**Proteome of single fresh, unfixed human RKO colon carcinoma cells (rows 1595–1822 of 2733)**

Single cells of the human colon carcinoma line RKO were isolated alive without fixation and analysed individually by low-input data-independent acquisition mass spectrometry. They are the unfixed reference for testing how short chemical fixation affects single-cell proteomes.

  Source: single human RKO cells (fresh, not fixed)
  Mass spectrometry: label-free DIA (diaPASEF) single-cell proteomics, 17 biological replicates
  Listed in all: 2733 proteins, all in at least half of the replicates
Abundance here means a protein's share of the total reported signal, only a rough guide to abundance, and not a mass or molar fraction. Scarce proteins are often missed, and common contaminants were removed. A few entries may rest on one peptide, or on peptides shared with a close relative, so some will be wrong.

symbol,protein,abundance (%),detected_in
GRWD1,Glutamate-rich WD repeat-containing protein 1,0.012,15/17
ARHGAP29,Rho GTPase-activating protein 29,0.012,17/17
GPC1,Glypican-1,0.012,17/17
PPP1R7,Protein phosphatase 1 regulatory subunit 7,0.012,16/17
CD63,CD63 antigen,0.012,13/17
NPLOC4,Nuclear protein localization protein 4 homolog,0.012,16/17
SLC16A3,Monocarboxylate transporter 4,0.012,14/17
UBE2T,Ubiquitin-conjugating enzyme E2 T,0.012,12/17
FOSL1,Fos-related antigen 1,0.012,13/17
TSG101,Tumor susceptibility gene 101 protein,0.012,16/17
YARS2,"Tyrosine--tRNA ligase, mitochondrial",0.012,15/17
ATP6AP1,V-type proton ATPase subunit S1,0.012,14/17
SLC25A1,"Tricarboxylate transport protein, mitochondrial",0.012,15/17
LAMTOR4,Ragulator complex protein LAMTOR4,0.012,11/17
ALDH1B1,"Aldehyde dehydrogenase X, mitochondrial",0.012,17/17
CIAPIN1,Anamorsin,0.012,17/17
NLE1,Notchless protein homolog 1,0.012,17/17
ZNF672,Zinc finger protein 672,0.012,16/17
YTHDC1,YTH domain-containing protein 1,0.012,16/17
RPF2,Ribosome production factor 2 homolog,0.012,17/17
WASF2,Actin-binding protein WASF2,0.012,16/17
DERL1,Derlin-1,0.012,12/17
PDCD11,Protein RRP5 homolog,0.012,17/17
CD2AP,CD2-associated protein,0.012,16/17
UCK2,Uridine-cytidine kinase 2,0.012,17/17
AGO1,Protein argonaute-1,0.012,15/17
ACTBL2,Beta-actin-like protein 2,0.012,14/17
FLNA,Filamin-A,0.012,17/17
RBM15B,Putative RNA-binding protein 15B,0.012,13/17
PMM1,Phosphomannomutase 1,0.012,13/17
ETHE1,"Persulfide dioxygenase ETHE1, mitochondrial",0.012,17/17
PAK4,Serine/threonine-protein kinase PAK 4,0.012,17/17
SMAP1,Stromal membrane-associated protein 1,0.012,12/17
PTDSS1,Phosphatidylserine synthase 1,0.012,17/17
PDLIM7,PDZ and LIM domain protein 7,0.012,15/17
HPRT1,Hypoxanthine-guanine phosphoribosyltransferase,0.012,17/17
PEF1,Peflin,0.012,16/17
UPF2,Regulator of nonsense transcripts 2,0.012,17/17
PRIM2,DNA primase large subunit,0.012,17/17
HIP1R,Huntingtin-interacting protein 1-related protein,0.012,16/17
ANLN,Anillin,0.012,15/17
MEPCE,7SK snRNA methylphosphate capping enzyme,0.012,14/17
ACTN4,Alpha-actinin-4,0.012,17/17
UBE2S,Ubiquitin-conjugating enzyme E2 S,0.012,17/17
SNAPIN,SNARE-associated protein Snapin,0.012,17/17
DKC1,H/ACA ribonucleoprotein complex subunit DKC1,0.012,17/17
ASPH,Aspartyl/asparaginyl beta-hydroxylase,0.012,17/17
LSM12,Protein LSM12,0.012,16/17
NDUFB4,NADH dehydrogenase [ubiquinone] 1 beta subcomplex subunit 4,0.012,17/17
SRPRA,Signal recognition particle receptor subunit alpha,0.012,17/17
BDH1,"D-beta-hydroxybutyrate dehydrogenase, mitochondrial",0.012,13/17
WDR46,WD repeat-containing protein 46,0.012,17/17
METAP2,Methionine aminopeptidase 2,0.012,17/17
NOP10,H/ACA ribonucleoprotein complex subunit 3,0.012,15/17
RPIA,Ribose-5-phosphate isomerase,0.012,17/17
PAXX,Protein PAXX,0.012,17/17
CUL4A,Cullin-4A,0.012,17/17
SMCHD1,Structural maintenance of chromosomes flexible hinge domain-containing protein 1,0.012,17/17
NQO1,NAD(P)H dehydrogenase [quinone] 1,0.012,15/17
DCTD,Deoxycytidylate deaminase,0.012,15/17
SKP1,S-phase kinase-associated protein 1,0.012,17/17
COPB1,Coatomer subunit beta,0.012,17/17
CD2BP2,CD2 antigen cytoplasmic tail-binding protein 2,0.012,16/17
NTPCR,Cancer-related nucleoside-triphosphatase,0.012,17/17
EIF5A2,Eukaryotic translation initiation factor 5A-2,0.012,9/17
UBA6,Ubiquitin-like modifier-activating enzyme 6,0.012,17/17
CTR9,RNA polymerase-associated protein CTR9 homolog,0.012,16/17
BID,BH3-interacting domain death agonist,0.012,17/17
NUP107,Nuclear pore complex protein Nup107,0.012,16/17
ACSL4,Long-chain-fatty-acid--CoA ligase 4,0.012,17/17
MARK3,MAP/microtubule affinity-regulating kinase 3,0.012,13/17
TRRAP,Transformation/transcription domain-associated protein,0.012,14/17
CHP1,Calcineurin B homologous protein 1,0.012,15/17
SWAP70,Switch-associated protein 70,0.012,13/17
ZC3HAV1L,Zinc finger CCCH-type antiviral protein 1-like,0.012,11/17
KDM1A,Lysine-specific histone demethylase 1A,0.012,16/17
TRMT1,tRNA (guanine(26)-N(2))-dimethyltransferase,0.012,17/17
NSUN5,28S rRNA (cytosine-C(5))-methyltransferase,0.012,17/17
RBM10,RNA-binding protein 10,0.012,14/17
ESYT1,Extended synaptotagmin-1,0.012,17/17
SMC4,Structural maintenance of chromosomes protein 4,0.012,17/17
PEA15,Astrocytic phosphoprotein PEA-15,0.012,17/17
VBP1,Prefoldin subunit 3,0.012,17/17
EIF4A2,Eukaryotic initiation factor 4A-II,0.012,17/17
NOP14,Nucleolar protein 14,0.012,15/17
PUM3,Pumilio homolog 3,0.012,15/17
A2ML1,Alpha-2-macroglobulin-like protein 1,0.011,13/17
TWF2,Twinfilin-2,0.011,16/17
FRG1,Protein FRG1,0.011,17/17
NMD3,60S ribosomal export protein NMD3,0.011,17/17
YKT6,Synaptobrevin homolog YKT6,0.011,17/17
LUC7L,Putative RNA-binding protein Luc7-like 1,0.011,17/17
HNRNPUL2,Heterogeneous nuclear ribonucleoprotein U-like protein 2,0.011,17/17
WIPF2,WAS/WASL-interacting protein family member 2,0.011,16/17
DCUN1D5,DCN1-like protein 5,0.011,15/17
EXOC4,Exocyst complex component 4,0.011,16/17
PICALM,Phosphatidylinositol-binding clathrin assembly protein,0.011,17/17
SCYL1,N-terminal kinase-like protein,0.011,15/17
NCLN,BOS complex subunit NCLN,0.011,12/17
HTRA2,"Serine protease HTRA2, mitochondrial",0.011,14/17
DCUN1D1,DCN1-like protein 1,0.011,12/17
TRIP12,E3 ubiquitin-protein ligase TRIP12,0.011,17/17
ABT1,Activator of basal transcription 1,0.011,11/17
ZPR1,Zinc finger protein ZPR1,0.011,14/17
COPS5,COP9 signalosome complex subunit 5,0.011,17/17
HSPA4L,Heat shock 70 kDa protein 4L,0.011,17/17
LETM1,Mitochondrial proton/calcium exchanger protein,0.011,17/17
EPHA2,Ephrin type-A receptor 2,0.011,17/17
AASDHPPT,L-aminoadipate-semialdehyde dehydrogenase-phosphopantetheinyl transferase,0.011,17/17
RAB5A,Ras-related protein Rab-5A,0.011,17/17
FAM83H,Protein FAM83H,0.011,17/17
SNRNP40,U5 small nuclear ribonucleoprotein 40 kDa protein,0.011,17/17
RGS10,Regulator of G-protein signaling 10,0.011,17/17
MGMT,Methylated-DNA--protein-cysteine methyltransferase,0.011,12/17
BRK1,Protein BRICK1,0.011,12/17
OPLAH,5-oxoprolinase,0.011,16/17
NSDHL,"Sterol-4-alpha-carboxylate 3-dehydrogenase, decarboxylating",0.011,17/17
METTL14,N(6)-adenosine-methyltransferase non-catalytic subunit METTL14,0.011,17/17
AP3B1,AP-3 complex subunit beta-1,0.011,17/17
IDH1,Isocitrate dehydrogenase [NADP] cytoplasmic,0.011,17/17
GEMIN4,Gem-associated protein 4,0.011,17/17
SAFB2,Scaffold attachment factor B2,0.011,16/17
MTA1,Metastasis-associated protein MTA1,0.011,17/17
HPCAL1,Hippocalcin-like protein 1,0.011,17/17
CRNKL1,Crooked neck-like protein 1,0.011,17/17
LRRC40,Leucine-rich repeat-containing protein 40,0.011,15/17
PNPO,Pyridoxine-5'-phosphate oxidase,0.011,16/17
CGGBP1,CGG triplet repeat-binding protein 1,0.011,14/17
SLC25A13,"Electrogenic aspartate/glutamate antiporter SLC25A13, mitochondrial",0.011,12/17
NIFK,MKI67 FHA domain-interacting nucleolar phosphoprotein,0.011,17/17
RPRD1B,Regulation of nuclear pre-mRNA domain-containing protein 1B,0.011,17/17
AK4,"Adenylate kinase 4, mitochondrial",0.011,17/17
PDXDC1,Pyridoxal-dependent decarboxylase domain-containing protein 1,0.011,16/17
DHX57,Putative ATP-dependent RNA helicase DHX57,0.011,16/17
ANXA6,Annexin A6,0.011,17/17
EPB41L2,Band 4.1-like protein 2,0.011,17/17
NPM3,Nucleoplasmin-3,0.011,17/17
TPX2,Targeting protein for Xklp2,0.011,14/17
UTP15,U3 small nucleolar RNA-associated protein 15 homolog,0.011,17/17
PRKAR2A,cAMP-dependent protein kinase type II-alpha regulatory subunit,0.011,17/17
CLINT1,Clathrin interactor 1,0.011,17/17
PSPH,Phosphoserine phosphatase,0.011,14/17
CNOT1,CCR4-NOT transcription complex subunit 1,0.011,17/17
CHERP,Calcium homeostasis endoplasmic reticulum protein,0.011,17/17
SEC24C,Protein transport protein Sec24C,0.011,17/17
PUM1,Pumilio homolog 1,0.011,16/17
CCNB1,G2/mitotic-specific cyclin-B1,0.011,15/17
MRPS34,Small ribosomal subunit protein mS34,0.011,14/17
ATP6V1F,V-type proton ATPase subunit F,0.011,17/17
HMGN5,High mobility group nucleosome-binding domain-containing protein 5,0.011,14/17
DDX24,ATP-dependent RNA helicase DDX24,0.011,17/17
UHRF1,E3 ubiquitin-protein ligase UHRF1,0.011,17/17
AP1M1,AP-1 complex subunit mu-1,0.011,15/17
PIN1,Peptidyl-prolyl cis-trans isomerase NIMA-interacting 1,0.011,17/17
IMPA2,Inositol monophosphatase 2,0.011,10/17
TJP1,Tight junction protein 1,0.011,17/17
UFL1,E3 UFM1-protein ligase 1,0.011,17/17
NDUFB11,"NADH dehydrogenase [ubiquinone] 1 beta subcomplex subunit 11, mitochondrial",0.011,11/17
NDUFB10,NADH dehydrogenase [ubiquinone] 1 beta subcomplex subunit 10,0.011,17/17
TRMT11,tRNA (guanine(10)-N(2))-methyltransferase TRMT11,0.011,14/17
MIX23,Protein MIX23,0.011,15/17
EXOSC1,Exosome complex component CSL4,0.011,16/17
PAPOLA,Poly(A) polymerase alpha,0.011,17/17
TOE1,Target of EGR1 protein 1,0.011,17/17
SERPINB1,Leukocyte elastase inhibitor,0.011,15/17
NELFB,Negative elongation factor B,0.011,17/17
SDR9C7,Short-chain dehydrogenase/reductase family 9C member 7,0.011,13/17
LIN7C,Protein lin-7 homolog C,0.011,14/17
CMBL,Carboxymethylenebutenolidase homolog,0.011,17/17
FMNL2,Formin-like protein 2,0.011,12/17
GPD2,"Glycerol-3-phosphate dehydrogenase, mitochondrial",0.011,16/17
DBI,Acyl-CoA-binding protein,0.011,17/17
FIP1L1,Pre-mRNA 3'-end-processing factor FIP1,0.011,13/17
GTF3C3,General transcription factor 3C polypeptide 3,0.011,17/17
PGLS,6-phosphogluconolactonase,0.011,17/17
NOC4L,Nucleolar complex protein 4 homolog,0.011,15/17
SNX2,Sorting nexin-2,0.011,17/17
NEK9,Serine/threonine-protein kinase Nek9,0.011,17/17
OSBPL8,Oxysterol-binding protein-related protein 8,0.011,15/17
EIF2B3,Translation initiation factor eIF2B subunit gamma,0.011,17/17
SDAD1,Protein SDA1 homolog,0.011,17/17
SPINT1,Kunitz-type protease inhibitor 1,0.011,15/17
PAK1IP1,p21-activated protein kinase-interacting protein 1,0.011,17/17
WDR82,WD repeat-containing protein 82,0.011,16/17
ANKRD17,Ankyrin repeat domain-containing protein 17,0.011,17/17
PPP2R5D,Serine/threonine-protein phosphatase 2A 56 kDa regulatory subunit delta isoform,0.011,15/17
WBP11,WW domain-binding protein 11,0.011,17/17
TRMT6,tRNA (adenine(58)-N(1))-methyltransferase non-catalytic subunit TRM6,0.011,17/17
TRAM1,Translocating chain-associated membrane protein 1,0.011,13/17
PSMB3,Proteasome subunit beta type-3,0.011,17/17
GPS1,COP9 signalosome complex subunit 1,0.011,17/17
FASTKD2,"FAST kinase domain-containing protein 2, mitochondrial",0.011,16/17
EXOC3,Exocyst complex component 3,0.011,17/17
STK24,Serine/threonine-protein kinase 24,0.011,17/17
NUP54,Nucleoporin p54,0.011,16/17
MAFG,Transcription factor MafG,0.011,10/17
EXOC2,Exocyst complex component 2,0.01,17/17
PDE12,"2',5'-phosphodiesterase 12",0.01,15/17
KLHDC4,Kelch domain-containing protein 4,0.01,17/17
QDPR,Dihydropteridine reductase,0.01,13/17
SFXN1,Sideroflexin-1,0.01,17/17
PPIL4,Peptidyl-prolyl cis-trans isomerase-like 4,0.01,17/17
PRPSAP2,Phosphoribosyl pyrophosphate synthase-associated protein 2,0.01,17/17
ZNF787,Zinc finger protein 787,0.01,16/17
IWS1,Protein IWS1 homolog,0.01,15/17
SMC2,Structural maintenance of chromosomes protein 2,0.01,17/17
TBL2,Transducin beta-like protein 2,0.01,16/17
IREB2,Iron-responsive element-binding protein 2,0.01,17/17
MUCL1,Mucin-like protein 1,0.01,9/17
PITHD1,PITH domain-containing protein 1,0.01,13/17
CSNK1D,Casein kinase I isoform delta,0.01,17/17
DAZAP1,DAZ-associated protein 1,0.01,13/17
PKN2,Serine/threonine-protein kinase N2,0.01,12/17
CREB1,Cyclic AMP-responsive element-binding protein 1,0.01,11/17
G3BP2,Ras GTPase-activating protein-binding protein 2,0.01,17/17
HEATR3,HEAT repeat-containing protein 3,0.01,17/17
RANBP2,E3 SUMO-protein ligase RanBP2,0.01,17/17
TRUB1,Pseudouridylate synthase TRUB1,0.01,13/17
TOM1L1,TOM1-like protein 1,0.01,15/17
SDC1,Syndecan-1,0.01,17/17
AIP,AH receptor-interacting protein,0.01,16/17
NUP188,Nucleoporin NUP188,0.01,17/17
MRPS9,Small ribosomal subunit protein uS9m,0.01,13/17
PRPF4,U4/U6 small nuclear ribonucleoprotein Prp4,0.01,17/17
AGO2,Protein argonaute-2,0.01,17/17
ARHGEF2,Rho guanine nucleotide exchange factor 2,0.01,17/17
EPS15L1,Epidermal growth factor receptor substrate 15-like 1,0.01,17/17
ANXA1,Annexin A1,0.01,15/17